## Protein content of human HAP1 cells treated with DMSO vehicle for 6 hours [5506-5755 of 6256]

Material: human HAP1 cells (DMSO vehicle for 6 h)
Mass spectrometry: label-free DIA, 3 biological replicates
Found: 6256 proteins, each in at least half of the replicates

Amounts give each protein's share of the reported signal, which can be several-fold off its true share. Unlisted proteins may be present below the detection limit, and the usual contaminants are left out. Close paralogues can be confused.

TCF20 – Transcription factor 20 | 8.6 ppm
TOP3B – DNA topoisomerase 3-beta-1 | 8.6 ppm
EFCAB14 – EF-hand calcium-binding domain-containing protein 14 | 8.5 ppm
CECR2 – Chromatin remodeling regulator CECR2 | 8.5 ppm
ZNF462 – Zinc finger protein 462 | 8.5 ppm
RBM4B – RNA-binding protein 4B | 8.5 ppm
NDUFAF1 – Complex I intermediate-associated protein 30, mitochondrial | 8.5 ppm
SLC18B1 – MFS-type transporter SLC18B1 | 8.5 ppm
MED26 – Mediator of RNA polymerase II transcription subunit 26 | 8.5 ppm
ZHX1 – Zinc fingers and homeoboxes protein 1 | 8.5 ppm
LMO7 – LIM domain only protein 7 | 8.5 ppm
ATP7A – Copper-transporting ATPase 1 | 8.5 ppm
ELMO2 – Engulfment and cell motility protein 2 | 8.5 ppm
IBTK – Inhibitor of Bruton tyrosine kinase | 8.5 ppm
VANGL1 – Vang-like protein 1 | 8.5 ppm
RABL2B/RABL2A – Rab-like protein 2B | 8.5 ppm
RAP1GAP – Rap1 GTPase-activating protein 1 | 8.5 ppm
PLXNA1 – Plexin-A1 | 8.5 ppm
CTDSP1 – Carboxy-terminal domain RNA polymerase II polypeptide A small phosphatase 1 | 8.4 ppm
TBCEL – Tubulin-specific chaperone cofactor E-like protein | 8.4 ppm
NIPA1 – Magnesium transporter NIPA1 | 8.4 ppm
SNX33 – Sorting nexin-33 | 8.4 ppm
FDX2 – Ferredoxin-2, mitochondrial | 8.4 ppm
FSTL1 – Follistatin-related protein 1 | 8.4 ppm
FUT8 – Alpha-(1,6)-fucosyltransferase | 8.4 ppm
PTPRG – Receptor-type tyrosine-protein phosphatase gamma | 8.4 ppm
MAZ – Myc-associated zinc finger protein | 8.3 ppm
CYBA – Cytochrome b-245 light chain | 8.3 ppm
CARMIL2 – Capping protein, Arp2/3 and myosin-I linker protein 2 | 8.3 ppm
BAG1 – BAG family molecular chaperone regulator 1 | 8.3 ppm
COMMD1 – COMM domain-containing protein 1 | 8.3 ppm
ARRB1 – Beta-arrestin-1 | 8.3 ppm
TUBE1 – Tubulin epsilon chain | 8.3 ppm
STARD10 – START domain-containing protein 10 | 8.3 ppm
MAPKAPK2 – MAP kinase-activated protein kinase 2 | 8.3 ppm
INTS15 – Integrator complex subunit 15 | 8.3 ppm
KCTD9 – BTB/POZ domain-containing protein KCTD9 | 8.3 ppm
LPGAT1 – Acyl-CoA:lysophosphatidylglycerol acyltransferase 1 | 8.3 ppm
UBR2 – E3 ubiquitin-protein ligase UBR2 | 8.3 ppm
SENP1 – Sentrin-specific protease 1 | 8.3 ppm
UBE3D – E3 ubiquitin-protein ligase E3D | 8.3 ppm
STXBP4 – Syntaxin-binding protein 4 | 8.3 ppm
GLB1L2 – Beta-galactosidase-1-like protein 2 | 8.3 ppm
HMBOX1 – Homeobox-containing protein 1 | 8.3 ppm
CPTP – Ceramide-1-phosphate transfer protein | 8.3 ppm, found in 2 of 3
ERCC5 – DNA excision repair protein ERCC-5 | 8.2 ppm
FAM76A – Protein FAM76A | 8.2 ppm
HOXA13 – Homeobox protein Hox-A13 | 8.2 ppm
ULBP2 – UL16-binding protein 2 | 8.2 ppm
CENPO – Centromere protein O | 8.2 ppm
LRCH3 – DISP complex protein LRCH3 | 8.2 ppm
HECTD4 – Probable E3 ubiquitin-protein ligase HECTD4 | 8.2 ppm
KIF18B – Kinesin-like protein KIF18B | 8.2 ppm
TRIM11 – E3 ubiquitin-protein ligase TRIM11 | 8.2 ppm
STMN3 – Stathmin-3 | 8.2 ppm
KANK1 – KN motif and ankyrin repeat domain-containing protein 1 | 8.2 ppm
POM121 – Nuclear envelope pore membrane protein POM 121 | 8.2 ppm
CLCN4/CLCN5 – H(+)/Cl(-) exchange transporter 4 | 8.1 ppm
EXOC6B – Exocyst complex component 6B | 8.1 ppm
YY1AP1/GON4L – YY1-associated protein 1 | 8.1 ppm
PITPNC1 – Cytoplasmic phosphatidylinositol transfer protein 1 | 8.1 ppm
TAF1C – TATA box-binding protein-associated factor RNA polymerase I subunit C | 8.1 ppm
COX16 – Cytochrome c oxidase assembly protein COX16 homolog, mitochondrial | 8.1 ppm
NMT2 – Glycylpeptide N-tetradecanoyltransferase 2 | 8.1 ppm
ITM2B – Integral membrane protein 2B | 8.1 ppm
BCL2L1 – Bcl-2-like protein 1 | 8.1 ppm
DOCK11 – Dedicator of cytokinesis protein 11 | 8.1 ppm
RAB11FIP5 – Rab11 family-interacting protein 5 | 8.1 ppm
PMF1 – Polyamine-modulated factor 1 | 8.1 ppm
FGD1 – FYVE, RhoGEF and PH domain-containing protein 1 | 8.1 ppm
DROSHA – Ribonuclease 3 | 8 ppm
DDHD1 – Phospholipase DDHD1 | 8 ppm
MBIP – MAP3K12-binding inhibitory protein 1 | 8 ppm
PIGO – GPI ethanolamine phosphate transferase 3, catalytic subunit | 8 ppm
NIBAN1 – Protein Niban 1 | 8 ppm
AJUBA – LIM domain-containing protein ajuba | 8 ppm
MYO9A – Unconventional myosin-IXa | 8 ppm
TAF1/TAF1L – Transcription initiation factor TFIID subunit 1 | 8 ppm
IFT122 – Intraflagellar transport protein 122 homolog | 7.9 ppm
KIAA1191 – Putative monooxygenase p33MONOX | 7.9 ppm
LRP6 – Low-density lipoprotein receptor-related protein 6 | 7.9 ppm
DEPDC1B – DEP domain-containing protein 1B | 7.9 ppm
TRIM4 – E3 ubiquitin-protein ligase TRIM4 | 7.9 ppm
CHTF8 – Chromosome transmission fidelity protein 8 homolog | 7.9 ppm
EHBP1L1 – EH domain-binding protein 1-like protein 1 | 7.9 ppm
BRPF3 – Bromodomain and PHD finger-containing protein 3 | 7.9 ppm
TGOLN2 – Trans-Golgi network integral membrane protein 2 | 7.9 ppm
GIT2 – ARF GTPase-activating protein GIT2 | 7.9 ppm
UBXN2A – UBX domain-containing protein 2A | 7.9 ppm
INPP5B – Type II inositol 1,4,5-trisphosphate 5-phosphatase | 7.9 ppm
ATG2A – Autophagy-related protein 2 homolog A | 7.9 ppm
TAB2 – TGF-beta-activated kinase 1 and MAP3K7-binding protein 2 | 7.8 ppm
PNPLA6 – Patatin-like phospholipase domain-containing protein 6 | 7.8 ppm
IQSEC1 – IQ motif and SEC7 domain-containing protein 1 | 7.8 ppm
PIGA – Phosphatidylinositol N-acetylglucosaminyltransferase subunit A | 7.8 ppm
FAM118B – Protein FAM118B | 7.8 ppm
LATS1 – Serine/threonine-protein kinase LATS1 | 7.8 ppm
VPS36 – Vacuolar protein-sorting-associated protein 36 | 7.8 ppm
THAP12 – 52 kDa repressor of the inhibitor of the protein kinase | 7.7 ppm
PRKRIP1 – PRKR-interacting protein 1 | 7.7 ppm
CORO1A – Coronin-1A | 7.7 ppm
FBXO30 – F-box only protein 30 | 7.7 ppm
RIC1 – Guanine nucleotide exchange factor subunit RIC1 | 7.7 ppm
SNTA1 – Alpha-1-syntrophin | 7.7 ppm
WDSUB1 – WD repeat, SAM and U-box domain-containing protein 1 | 7.7 ppm
KIAA1671 – Uncharacterized protein KIAA1671 | 7.7 ppm
TTL – Tubulin--tyrosine ligase | 7.7 ppm
FCHO2 – F-BAR domain only protein 2 | 7.7 ppm
ITPKA – Inositol-trisphosphate 3-kinase A | 7.7 ppm
EXT2 – Exostosin-2 | 7.7 ppm
DDX59 – Probable ATP-dependent RNA helicase DDX59 | 7.7 ppm
DGCR8 – Microprocessor complex subunit DGCR8 | 7.7 ppm
SLC9A6 – Sodium/hydrogen exchanger 6 | 7.7 ppm
ESRRB/ESRRA – Steroid hormone receptor ERR2 | 7.6 ppm
DIPK1B – Divergent protein kinase domain 1B | 7.6 ppm
RSRC1 – Serine/Arginine-related protein 53 | 7.6 ppm
SYNJ1 – Synaptojanin-1 | 7.6 ppm
FIBP – Acidic fibroblast growth factor intracellular-binding protein | 7.6 ppm
CCDC144CP – Putative coiled-coil domain-containing protein 144C | 7.6 ppm
MTFR1L – Mitochondrial fission regulator 1-like | 7.6 ppm
MTHFR – Methylenetetrahydrofolate reductase (NADPH) | 7.6 ppm
GTPBP8 – GTP-binding protein 8 | 7.6 ppm
SALL2/SALL1/SALL3 – Sal-like protein 2 | 7.6 ppm
BSDC1 – BSD domain-containing protein 1 | 7.6 ppm
RIGI – Antiviral innate immune response receptor RIG-I | 7.5 ppm
ERCC1 – DNA excision repair protein ERCC-1 | 7.5 ppm
PHF2 – Lysine-specific demethylase PHF2 | 7.5 ppm
KATNAL1 – Katanin p60 ATPase-containing subunit A-like 1 | 7.5 ppm
FASTKD3 – FAST kinase domain-containing protein 3, mitochondrial | 7.5 ppm
CDK5RAP2 – CDK5 regulatory subunit-associated protein 2 | 7.5 ppm
WWP2 – NEDD4-like E3 ubiquitin-protein ligase WWP2 | 7.5 ppm
TMEM245 – Transmembrane protein 245 | 7.5 ppm
SHROOM3/SHROOM4/SHROOM2 – Protein Shroom3 | 7.5 ppm
NDUFAB1 – Acyl carrier protein, mitochondrial | 7.5 ppm
DNMBP – Dynamin-binding protein | 7.5 ppm, found in 2 of 3
CDC42BPA – Serine/threonine-protein kinase MRCK alpha | 7.5 ppm
XRCC3 – DNA repair protein XRCC3 | 7.5 ppm
NCOR2 – Nuclear receptor corepressor 2 | 7.5 ppm
ALKBH4 – Alpha-ketoglutarate-dependent dioxygenase alkB homolog 4 | 7.5 ppm
SMPD1 – Sphingomyelin phosphodiesterase | 7.4 ppm
C1GALT1 – Glycoprotein-N-acetylgalactosamine 3-beta-galactosyltransferase 1 | 7.4 ppm
BBX – HMG box transcription factor BBX | 7.4 ppm
SLC52A2/SLC52A1 – Solute carrier family 52, riboflavin transporter, member 2 | 7.4 ppm
SNAP47 – Synaptosomal-associated protein 47 | 7.4 ppm
SLC26A2 – Sulfate transporter | 7.4 ppm
FBXO21 – F-box only protein 21 | 7.4 ppm
SHKBP1 – SH3KBP1-binding protein 1 | 7.4 ppm
ADAM17 – Disintegrin and metalloproteinase domain-containing protein 17 | 7.4 ppm
IPO13 – Importin-13 | 7.4 ppm
DGKA – Diacylglycerol kinase alpha | 7.4 ppm
TXNDC15 – Thioredoxin domain-containing protein 15 | 7.4 ppm
ZNF384 – Zinc finger protein 384 | 7.4 ppm
HMGXB4 – HMG domain-containing protein 4 | 7.3 ppm
COX20 – Cytochrome c oxidase assembly protein COX20, mitochondrial | 7.3 ppm
PROSER1 – Proline and serine-rich protein 1 | 7.3 ppm
CCDC77 – Coiled-coil domain-containing protein 77 | 7.3 ppm
FOXO3 – Forkhead box protein O3 | 7.3 ppm
CALCOCO2 – Calcium-binding and coiled-coil domain-containing protein 2 | 7.3 ppm
TTC7B – Tetratricopeptide repeat protein 7B | 7.3 ppm
WWC2 – Protein WWC2 | 7.3 ppm
KANSL3 – KAT8 regulatory NSL complex subunit 3 | 7.2 ppm
KCTD12/KCTD16 – BTB/POZ domain-containing protein KCTD12 | 7.2 ppm
MRTFB – Myocardin-related transcription factor B | 7.2 ppm
ICE2 – Little elongation complex subunit 2 | 7.2 ppm
TBC1D2B – TBC1 domain family member 2B | 7.2 ppm
CDYL – Chromodomain Y-like protein | 7.2 ppm
GTPBP2 – GTP-binding protein 2 | 7.2 ppm
ZNF574 – Zinc finger protein 574 | 7.2 ppm
RCCD1 – RCC1 domain-containing protein 1 | 7.2 ppm
CGN – Cingulin | 7.2 ppm
CAMKK2 – Calcium/calmodulin-dependent protein kinase kinase 2 | 7.2 ppm
REPIN1 – DNA-binding protein REPIN1 | 7.2 ppm
PRKD3 – Serine/threonine-protein kinase D3 | 7.2 ppm
ATG101 – Autophagy-related protein 101 | 7.2 ppm
CEP135 – Centrosomal protein of 135 kDa | 7.1 ppm
BRWD3 – Bromodomain and WD repeat-containing protein 3 | 7.1 ppm
CRYM – Ketimine reductase mu-crystallin | 7.1 ppm
DENND6A – Protein DENND6A | 7.1 ppm
MPC1 – Mitochondrial pyruvate carrier 1 | 7.1 ppm
FAM76B – Protein FAM76B | 7.1 ppm
PPP4R4 – Serine/threonine-protein phosphatase 4 regulatory subunit 4 | 7.1 ppm
UHRF2 – E3 ubiquitin-protein ligase UHRF2 | 7.1 ppm
AGPAT4 – 1-acyl-sn-glycerol-3-phosphate acyltransferase delta | 7.1 ppm
GATC – Glutamyl-tRNA(Gln) amidotransferase subunit C, mitochondrial | 7.1 ppm
MIB1 – E3 ubiquitin-protein ligase MIB1 | 7.1 ppm
AGPAT3 – 1-acyl-sn-glycerol-3-phosphate acyltransferase gamma | 7.1 ppm
BICD1 – Protein bicaudal D homolog 1 | 7.1 ppm
MCEE – Methylmalonyl-CoA epimerase, mitochondrial | 7.1 ppm, found in 2 of 3
IKBKB – Inhibitor of nuclear factor kappa-B kinase subunit beta | 7.1 ppm
TDRD7 – Tudor domain-containing protein 7 | 7.1 ppm
NIPA2 – Magnesium transporter NIPA2 | 7.1 ppm
CASTOR2 – Cytosolic arginine sensor for mTORC1 subunit 2 | 7 ppm
RAPH1 – Ras-associated and pleckstrin homology domains-containing protein 1 | 7 ppm
LARP1B – La-related protein 1B | 7 ppm
BCL9 – B-cell CLL/lymphoma 9 protein | 7 ppm
CEP350 – Centrosome-associated protein 350 | 7 ppm
RAB38 – Ras-related protein Rab-38 | 7 ppm
CLDND1 – Claudin domain-containing protein 1 | 7 ppm
SEPTIN3 – Neuronal-specific septin-3 | 7 ppm
TCEAL3/TCEAL5 – Transcription elongation factor A protein-like 3 | 7 ppm
SPG11 – Spatacsin | 7 ppm
PDCD7 – Programmed cell death protein 7 | 7 ppm
WDR81 – WD repeat-containing protein 81 | 7 ppm
SMAD5 – Mothers against decapentaplegic homolog 5 | 7 ppm, found in 2 of 3
GLIPR2 – Golgi-associated plant pathogenesis-related protein 1 | 7 ppm
NSMAF – Protein FAN | 6.9 ppm
AP5Z1 – AP-5 complex subunit zeta-1 | 6.9 ppm
PPP1R3D – Protein phosphatase 1 regulatory subunit 3D | 6.9 ppm
SNTB1 – Beta-1-syntrophin | 6.9 ppm
HLCS – Biotin--protein ligase | 6.9 ppm
TNFAIP2 – Tumor necrosis factor alpha-induced protein 2 | 6.9 ppm
RAD17 – Cell cycle checkpoint protein RAD17 | 6.9 ppm
ADNP2 – Activity-dependent neuroprotector homeobox protein 2 | 6.9 ppm
DNMT3B – DNA (cytosine-5)-methyltransferase 3B | 6.9 ppm
ITFG2 – KICSTOR complex protein ITFG2 | 6.9 ppm
FOXP1 – Forkhead box protein P1 | 6.9 ppm
TM7SF3 – Transmembrane 7 superfamily member 3 | 6.9 ppm
RABIF – Guanine nucleotide exchange factor MSS4 | 6.9 ppm
FAM86B1/EEF2KMT/FAM86B2/… – Putative protein N-methyltransferase FAM86B1 | 6.9 ppm
NR2C2 – Nuclear receptor subfamily 2 group C member 2 | 6.9 ppm
EPHB2 – Ephrin type-B receptor 2 | 6.9 ppm
HRAS – GTPase HRas | 6.9 ppm
INPP5F – Phosphatidylinositide phosphatase SAC2 | 6.9 ppm
DSC2 – Desmocollin-2 | 6.9 ppm
KDM3A – Lysine-specific demethylase 3A | 6.8 ppm
RASA3 – Ras GTPase-activating protein 3 | 6.8 ppm
USP1 – Ubiquitin carboxyl-terminal hydrolase 1 | 6.8 ppm
DCAF8 – DDB1- and CUL4-associated factor 8 | 6.8 ppm
TBC1D14 – TBC1 domain family member 14 | 6.8 ppm
TFAP4 – Transcription factor AP-4 | 6.8 ppm
PHRF1 – PHD and RING finger domain-containing protein 1 | 6.8 ppm
MNX1 – Motor neuron and pancreas homeobox protein 1 | 6.8 ppm
MTF2 – Metal-response element-binding transcription factor 2 | 6.8 ppm
NAT1 – Arylamine N-acetyltransferase 1 | 6.8 ppm
CAMSAP2 – Calmodulin-regulated spectrin-associated protein 2 | 6.8 ppm
SLC25A25 – Mitochondrial adenyl nucleotide antiporter SLC25A25 | 6.7 ppm, found in 2 of 3
PEX10 – Peroxisome biogenesis factor 10 | 6.7 ppm
BANP – Protein BANP | 6.7 ppm
DMAC2L – ATP synthase subunit s, mitochondrial | 6.7 ppm
LPCAT2 – Lysophosphatidylcholine acyltransferase 2 | 6.7 ppm, found in 2 of 3
TOR2A – Prosalusin | 6.7 ppm
AKTIP – AKT-interacting protein | 6.7 ppm
ACAD11 – Acyl-CoA dehydrogenase family member 11 | 6.7 ppm
LAMA5 – Laminin subunit alpha-5 | 6.7 ppm
SLC30A6 – Zinc transporter 6 | 6.7 ppm, found in 2 of 3
NFX1 – Transcriptional repressor NF-X1 | 6.7 ppm
NAT14 – Probable N-acetyltransferase 14 | 6.7 ppm
KLF16 – Krueppel-like factor 16 | 6.7 ppm
CGNL1 – Cingulin-like protein 1 | 6.6 ppm
PSAP – Prosaposin | 6.6 ppm